RNA-splicing ligase RtcB homolog (RTCB) in Homo sapiens [Q9Y3I0] (entries 1 to 279 of 1117)

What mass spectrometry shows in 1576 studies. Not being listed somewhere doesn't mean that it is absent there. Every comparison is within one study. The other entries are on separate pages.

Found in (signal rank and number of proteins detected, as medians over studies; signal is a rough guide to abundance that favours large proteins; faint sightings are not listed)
  K029A cells	#77 of 6600 (1 study)
  T2 cells	#73 of 4700 (1 study)
  Hep3B2.1-7 cells	#120 of 6600 (1 study)
  HFFF2 cells (Homo sapiens with Human betaherpesvirus 5)	#140 of 6800 (1 study)
  SNU-423 cells	#140 of 6600 (1 study)
  medulloblastoma tumor	#180 of 8300 (1 study)
  fibroblasts (Homo sapiens with Human betaherpesvirus 5)	#180 of 6900 (1 study)
  LS180 cells	#230 of 11000 (1 study)
  differentiated neural progenitor cells	#180 of 5900 (1 study)
  osteosarcoma cells	#210 of 7100 (1 study)
  pancreatic neuroendocrine neoplasm	#210 of 7000 (1 study)
  SU.86.86 cells	#230 of 7900 (1 study)
  MRC-5 cells (Homo sapiens with Simian adenovirus Y25 with Severe acute respiratory syndrome coronavirus 2)	#200 of 5900 (1 study)
  cultured breast cell line	#220 of 6900 (1 study)
  medulloblastoma	#240 of 7700 (2 studies, 170 to 300)
  SNU-C5 cells (Homo sapiens with Escherichia coli)	#260 of 9100 (1 study)
  1321N1 cells	#290 of 11000 (1 study)
  iPSC-derived neuronal cells	#240 of 7600 (1 study)
  SNU-C5 cells	#250 of 8000 (1 study)
  HFFF2 cells	#240 of 6700 (1 study)
  Hs 578T cells	#220 of 5600 (2 studies, 160 to 280)
  embryoid bodies	#260 of 7200 (1 study)
  MD55A3 cells	#260 of 7700 (1 study)
  fibroblasts (Homo sapiens with human cytomegalovirus)	#250 of 6600 (1 study)
  HFFF-TERT fibroblasts (Homo sapiens with Human betaherpesvirus 5)	#260 of 7000 (2 studies, 230 to 290)
  SaOS-2 cells	#230 of 5400 (2 studies, 180 to 280)
  urothelial cells	#270 of 7500 (1 study)
  HEK293T cells (Homo sapiens with Severe acute respiratory syndrome coronavirus 2)	#230 of 5200 (1 study)
  urothelial cells (Homo sapiens with BK polyomavirus)	#280 of 7500 (1 study)
  cancer-associated fibroblasts	#260 of 6700 (2 studies, 190 to 340)
  iPSC-derived neural cells	#300 of 8300 (1 study)
  iPSC-derived retinal pigment epithelium	#280 of 7600 (1 study)
  TIG-3 cells	#270 of 6700 (1 study)
  MCF7 and T47D cells	#290 of 7400 (1 study)
  RC-K8 cells	#300 of 7800 (1 study)
  451Lu cells	#210 of 4000 (1 study)
  bladder cancer cell lines	#240 of 4900 (1 study)
  neurons	#260 of 5800 (1 study)
  renal proximal tubular epithelial cells	#300 of 7500 (1 study)
  iPSC-derived astrocytes (Homo sapiens with JC polyomavirus)	#310 of 7600 (1 study)
  SKOV3-IP1 cells	#280 of 6300 (1 study)
  kidney tubular epithelial cells	#340 of 9200 (1 study)
  HaCaT cells (Homo sapiens with Human alphaherpesvirus 1)	#270 of 5800 (1 study)
  cervical squamous cell carcinoma cells	#290 of 6300 (1 study)
  KYSE-270 cells	#340 of 8300 (1 study)
  TEX cells	#300 of 6800 (1 study)
  double-positive cells	#280 of 5800 (1 study)
  tumor	#300 of 6200 (1 study)
  VL-17A cells	#290 of 6100 (1 study)
  OCI-Ly1 cells	#340 of 7900 (1 study)
  renal proximal tubular epithelial cells (Homo sapiens with BK polyomavirus)	#330 of 7500 (1 study)
  naive T cells	#280 of 5400 (1 study)
  peripheral blood leukocytes	#240 of 4100 (1 study)
  CD4+CCR6+ T cells	#270 of 5000 (1 study)
  ABC-1 cells	#220 of 3300 (1 study)
  SK-MEL-28 cells	#320 of 7000 (2 studies, 220 to 430)
  neural progenitor cells	#300 of 5700 (5 studies, 230 to 730)
  COR-L24 cells	#360 of 8500 (1 study)
  QBI-293 cells	#330 of 7000 (1 study)
  ERα-CALUX cells	#270 of 4700 (1 study)
  293T cells (Homo sapiens with Severe acute respiratory syndrome coronavirus 2)	#350 of 7600 (1 study)
  1BR3-hTERT cells	#350 of 7400 (1 study)
  TT cells	#360 of 8100 (1 study)
  skin tumor	#330 of 6500 (1 study)
  MOLT-4 cells	#300 of 5600 (2 studies, 280 to 330)
  Flp-In T-REx 293 cells	#380 of 8300 (1 study)
  B-ALL cells	#180 of 1800 (1 study)
  mesangial cells	#350 of 6800 (1 study)
  OV81.2 cells	#360 of 7200 (1 study)
  A549-ACE2 cells (Homo sapiens with Severe acute respiratory syndrome coronavirus 2)	#320 of 5700 (3 studies, 300 to 580)
  giant cell tumor of bone cells	#360 of 7000 (1 study)
  HCA2 fibroblasts	#190 of 2000 (1 study)
  WM239A cells	#360 of 7200 (1 study)
  A549-ACE2 cells	#330 of 5700 (3 studies, 270 to 550)
  KBM-7 cells	#380 of 7500 (1 study)
  Ewing sarcoma xenograft tumors (Homo sapiens with Mus musculus)	#330 of 5600 (1 study)
  293T cells	#320 of 5400 (2 studies, 300 to 340)
  HFFF-TERT fibroblasts (Homo sapiens with Vaccinia virus)	#370 of 6900 (2 studies, 280 to 460)
  iPSC-derived cardiac cells	#370 of 6800 (1 study)
  HFFF-TERT fibroblasts	#370 of 6900 (2 studies, 280 to 460)
  iPSC-derived podocytes	#260 of 3400 (1 study)
  pancreatic duct-like organoids	#320 of 5200 (2 studies, 240 to 410)
  RPMI-8226 cells	#320 of 4900 (3 studies, 210 to 380)
  iPSC-derived neural stem cells (Homo sapiens with Zika virus)	#180 of 1500 (1 study)
  CD34+ hematopoietic stem/progenitor cells	#380 of 7000 (1 study)
  luminal progenitor cells	#350 of 5800 (1 study)
  ovarian tumor	#390 of 7300 (3 studies, 380 to 850)
  breast cell lines	#220 of 2300 (1 study)
  SK-N-SH cells (Homo sapiens with Severe acute respiratory syndrome coronavirus 2)	#310 of 4600 (1 study)
  U2OS cells	#320 of 4800 (20 studies, middle half 240 to 420)
  meibomian gland carcinoma cells	#280 of 3800 (1 study)
  cortical organoids	#320 of 4800 (5 studies, 160 to 700)
  lymphoma cell lines	#440 of 9100 (1 study)
  cortical plate	#240 of 2600 (1 study)
  retinal pigment epithelium	#400 of 7100 (1 study)
  HFF-1 cells (Homo sapiens with Human betaherpesvirus 5)	#330 of 5100 (1 study)
  NB1 cells	#430 of 8300 (2 studies, 320 to 540)
  RKO cells	#340 of 5200 (9 studies, middle half 330 to 410)
  cerebral organoids	#350 of 5400 (9 studies, middle half 280 to 400)
  ovarian clear cell carcinoma cells	#370 of 6100 (1 study)
  lentoid bodies	#440 of 8700 (1 study)
  KM12L4a cells	#360 of 5600 (1 study)
  skin-derived mast cells	#300 of 4100 (1 study)
  SK-N-BE(2) cells (Homo sapiens with Human alphaherpesvirus 3)	#360 of 5600 (1 study)
  memory T cells	#360 of 5500 (1 study)
  KG-1 cells	#370 of 6000 (1 study)
  cartilage chondrocytes	#270 of 3100 (1 study)
  stem cell-derived islets	#330 of 4700 (1 study)
  cultured cancer cells	#440 of 8300 (1 study)
  iPSC-derived dopaminergic neurons	#450 of 8800 (1 study)
  synovial membrane	#400 of 7000 (1 study)
  embryonic stem cells	#410 of 7200 (5 studies, 320 to 440)
  naive pluripotent stem cells	#320 of 4300 (1 study)
  A549 cells (Homo sapiens with Simian adenovirus Y25 with Severe acute respiratory syndrome coronavirus 2)	#390 of 6400 (1 study)
  U1 cells (Homo sapiens with Human immunodeficiency virus 1)	#390 of 6400 (1 study)
  PNT1A cells	#360 of 5300 (1 study)
  H9 embryonic stem cells	#330 of 4600 (1 study)
  osteoblasts	#420 of 7100 (1 study)
  valve interstitial cells	#430 of 7600 (1 study)
  lung microvascular endothelial cells	#340 of 4600 (1 study)
  Flp-In 293 cells	#440 of 7700 (1 study)
  honeycomb cyst airway	#300 of 3500 (1 study)
  GAMG cells	#420 of 7000 (2 studies, 310 to 520)
  SCaBER cells	#370 of 5400 (1 study)
  BT-20 cells	#390 of 6000 (2 studies, 350 to 430)
  NCH82 cells	#260 of 2600 (1 study)
  stem cell-derived cerebral organoids	#380 of 5600 (1 study)
  LP-1 cells	#460 of 8100 (1 study)
  BeWo b30 cells	#320 of 4000 (1 study)
  ME-1 cells	#390 of 5800 (1 study)
  AML cells	#390 of 5800 (4 studies, 340 to 620)
  neural stem cell spheroids	#260 of 2600 (1 study)
  Caco-2 cells (Homo sapiens with Severe acute respiratory syndrome coronavirus 2)	#370 of 5100 (4 studies, 310 to 410)
  DAOY cells	#400 of 5900 (2 studies, 230 to 560)
  KM12C cells	#420 of 6800 (1 study)
  oral squamous cell carcinoma	#350 of 4600 (1 study)
  chronic lymphocytic leukemia cells	#320 of 3800 (3 studies, 260 to 520)
  telencephalic organoids	#400 of 5900 (1 study)
  PEER cells	#300 of 3400 (1 study)
  HK-2 cells (Homo sapiens with Severe acute respiratory syndrome coronavirus 2)	#340 of 4300 (1 study)
  NCI-H1568 cells	#440 of 7200 (1 study)
  cancer cell lines	#440 of 6900 (2 studies, 200 to 680)
  pluripotent stem cell-derived neurons	#340 of 4100 (1 study)
  stem cell-derived cardiomyocyte aggregates	#330 of 4000 (1 study)
  A1847 cells	#350 of 4400 (1 study)
  NCI-H1650 cells	#310 of 3300 (1 study)
  MEL202 R625G-DEG cells	#470 of 7900 (1 study)
  A-498 cells	#390 of 5300 (2 studies, 360 to 420)
  NCM460 cells	#200 of 1300 (1 study)
  LS174T cells	#370 of 4700 (2 studies, 310 to 420)
  induced hepatocytes	#410 of 5900 (1 study)
  HFFF-TERT fibroblasts (Homo sapiens with human cytomegalovirus)	#410 of 5800 (1 study)
  HEK293T cells	#370 of 4700 (50 studies, middle half 300 to 480)
  AC16 cells (Homo sapiens with Severe acute respiratory syndrome coronavirus 2)	#360 of 4400 (1 study)
  peripheral blood leukemia cells	#410 of 5600 (3 studies, 410 to 490)
  pancreatic islets	#380 of 4700 (3 studies, 350 to 440)
  low-grade serous ovarian carcinoma cell lines	#410 of 5500 (1 study)
  SUM159PT cells	#410 of 5600 (6 studies, 290 to 670)
  HUVEC	#430 of 6000 (7 studies, 340 to 1100)
  A673 cells	#430 of 5900 (2 studies, 420 to 440)
  fibroblasts (Homo sapiens with Murine respirovirus)	#480 of 7300 (1 study)
  MFM223 and MDA-MB-231 cells	#470 of 6900 (1 study)
  spleen	#320 of 3200 (1 study)
  HEK293 Flp-In cells	#520 of 8400 (1 study)
  ACH-3P cells	#290 of 2600 (1 study)
  SW480 cells	#460 of 6500 (9 studies, middle half 400 to 660)
  A549 cells (Homo sapiens with Human adenovirus C serotype 5)	#430 of 5600 (1 study)
  KM12SM cells	#470 of 6700 (1 study)
  THP-1 macrophages (Homo sapiens with Vaccinia virus)	#490 of 7200 (1 study)
  Jurkat cells	#430 of 5600 (19 studies, middle half 280 to 510)
  MDA-MB-415 cells	#370 of 4000 (1 study)
  SH-SY5Y cells	#480 of 7100 (16 studies, middle half 420 to 610)
  thymus	#320 of 3100 (1 study)
  peripheral blood AML blasts	#430 of 5500 (1 study)
  HAP1 cells	#490 of 7000 (12 studies, middle half 360 to 620)
  OKF6/TERT1 cells	#380 of 4100 (1 study)
  THP-1 cells (Homo sapiens with Semliki Forest virus)	#410 of 4900 (1 study)
  A549 cells (Homo sapiens with Influenza A virus)	#490 of 7100 (4 studies, 400 to 600)
  SW480 and SW620 cells	#360 of 3700 (1 study)
  HBEC3-KT cells	#400 of 4600 (1 study)
  glioma stem cells	#490 of 7000 (3 studies, 380 to 1000)
  brain endothelial cells	#540 of 8500 (1 study)
  Huh7 cells (Homo sapiens with MERS coronavirus)	#490 of 6900 (1 study)
  NALM-6 cells	#530 of 8100 (1 study)
  Expi293F cells	#340 of 3400 (1 study)
  kidney endothelial cells	#540 of 8500 (1 study)
  choroid plexus organoids	#470 of 6300 (1 study)
  trophectoderm-like cells	#550 of 8600 (1 study)
  GP2d cells	#470 of 6200 (1 study)
  Ishikawa cells	#430 of 5400 (2 studies, 300 to 570)
  KMS-34 cells	#400 of 4700 (1 study)
  OPM-2 cells	#540 of 8100 (1 study)
  dermal lymphatic endothelial cells	#400 of 4600 (1 study)
  bone marrow mesenchymal stem cells	#380 of 4000 (3 studies, 290 to 560)
  SiHa cells (Homo sapiens with Human papillomavirus type 16)	#370 of 3900 (1 study)
  HEK293T cells (Homo sapiens with Human immunodeficiency virus 1)	#170 of 800 (1 study)
  lung endothelial cells	#550 of 8500 (1 study)
  NCI-H1975 cells	#440 of 5500 (2 studies, 280 to 610)
  A549-hACE2 cells	#490 of 6700 (1 study)
  lymphoblastoid cells	#360 of 3600 (2 studies)
  induced pluripotent stem cells	#500 of 7000 (20 studies, middle half 460 to 540)
  blood outgrowth endothelial cells	#550 of 8300 (1 study)
  A431/CCKBR cells	#360 of 3500 (1 study)
  OECM-1 cells	#500 of 6700 (1 study)
  acute myeloid leukemia cells	#400 of 4300 (1 study)
  SW48 cells	#350 of 3400 (1 study)
  trophectoderm stem cells	#330 of 3000 (1 study)
  trophoblast stem cells	#440 of 5200 (2 studies, 260 to 620)
  SIG-M5 cells	#470 of 5800 (1 study)
  92-1 cells	#330 of 2900 (1 study)
  patient-derived glioblastoma cells	#390 of 4100 (1 study)
  ventricular zone	#310 of 2600 (1 study)
  LPS141 cells	#500 of 6600 (1 study)
  tumor pericytes	#460 of 5600 (1 study)
  neural stem cells	#560 of 8400 (2 studies, 420 to 700)
  HEL92.1.7 cells	#470 of 5800 (1 study)
  endothelial cells	#400 of 4300 (1 study)
  liver endothelial cells	#570 of 8400 (1 study)
  EA.hy926 cells	#550 of 7900 (2 studies, 420 to 680)
  Kasumi-1 cells	#420 of 4500 (3 studies, 250 to 600)
  LS1034 cells	#550 of 7900 (1 study)
  bone marrow plasma cells	#440 of 4900 (2 studies, 240 to 630)
  iPSC-derived astrocytes	#510 of 6800 (4 studies, 380 to 1900)
  SD-1 cells	#470 of 5700 (1 study)
  PLB-985 cells	#480 of 5900 (1 study)
  cardiac endothelial cells	#570 of 8400 (1 study)
  T-REx-293 cells	#530 of 7100 (2 studies, 400 to 650)
  RS4;11 cells	#480 of 5800 (1 study)
  SET-2 cells	#480 of 5900 (1 study)
  PL-21 cells	#480 of 5700 (1 study)
  coronary artery smooth muscle cells	#380 of 3600 (2 studies, 350 to 400)
  UT-7 cells	#480 of 5900 (1 study)
  A549 cells (Homo sapiens with Severe acute respiratory syndrome coronavirus 2)	#400 of 4100 (4 studies, 310 to 660)
  Purkinje cells	#370 of 3400 (1 study)
  Calu-3 cells (Homo sapiens with Severe acute respiratory syndrome coronavirus 2)	#550 of 7400 (4 studies, 390 to 790)
  midbrain organoids	#420 of 4400 (2 studies, 360 to 480)
  A549-hACE2 cells (Homo sapiens with Severe acute respiratory syndrome coronavirus 2)	#520 of 6700 (1 study)
  lung adenocarcinoma cells	#540 of 7100 (2 studies, 170 to 910)
  synovial fibroblasts	#490 of 6000 (1 study)
  induced neurons	#490 of 5900 (5 studies, 420 to 760)
  pancreas	#380 of 3600 (6 studies, 350 to 780)
  placenta barrier model	#540 of 7000 (1 study)
  LM2 cells	#550 of 7400 (1 study)
  JHOC-5 cells	#530 of 6900 (2 studies, 500 to 560)
  HL-60 cells	#430 of 4600 (6 studies, 140 to 870)
  Huh7 cells (Homo sapiens with Severe acute respiratory syndrome coronavirus 2)	#490 of 5900 (2 studies, 380 to 600)
  SCC13 cells	#420 of 4400 (1 study)
  NCI-H23 cells	#500 of 6100 (2 studies, 490 to 520)
  iPSC-derived myoblasts	#490 of 5700 (1 study)
  OVCAR-3 cells	#560 of 7300 (3 studies, 360 to 890)
  PC-3 cells	#490 of 5800 (10 studies, middle half 400 to 660)
  AGS cells	#470 of 5300 (3 studies, 430 to 960)
  conventional CD4+ T cells	#360 of 3000 (1 study)
  BJ-5ta cells	#520 of 6400 (1 study)
  A549 cells	#510 of 6100 (32 studies, middle half 430 to 660)
  iPSC-derived cardiomyocytes	#440 of 4600 (8 studies, middle half 400 to 490)
  iPSC-derived neurons	#540 of 6800 (6 studies, 260 to 710)
  SK-N-BE(2)-C cells	#450 of 4700 (1 study)
  PeTa cells	#400 of 3700 (1 study)
  iPSC-derived cortical neurons	#480 of 5500 (2 studies, 330 to 640)
  pancreatic cancer cells	#520 of 6300 (3 studies, 420 to 970)
  HEK293 cells	#480 of 5300 (54 studies, middle half 350 to 640)
  testis	#410 of 3900 (2 studies, 180 to 630)
  glioblastoma tumor	#370 of 3100 (1 study)
  MM.1S cells	#500 of 5600 (8 studies, middle half 390 to 590)
  Caki-2 cells	#300 of 2100 (2 studies, 280 to 320)
  umbilical cord blood	#310 of 2200 (1 study)
  bone marrow leukemic blasts	#310 of 2200 (1 study)
  gastric cancer cell lines	#570 of 7500 (1 study)
  MRC-5 cells	#400 of 3500 (3 studies, 200 to 630)
  EOL-1 cells	#510 of 5900 (1 study)
  bronchial epithelial cells (Homo sapiens with Severe acute respiratory syndrome-related coronavirus)	#490 of 5400 (1 study)
  mobilized peripheral blood CD34+ cells	#610 of 8300 (1 study)
  C-28/I2 cells	#420 of 3800 (1 study)
  peripheral blood mononuclear cells	#520 of 5900 (5 studies, 280 to 750)
  mesenchymal stem cells	#470 of 4800 (4 studies, 340 to 520)
  podocytes	#350 of 2700 (2 studies)
  2-cell embryo	#530 of 6100 (1 study)
  N/TERT-1 keratinocytes	#560 of 6900 (1 study)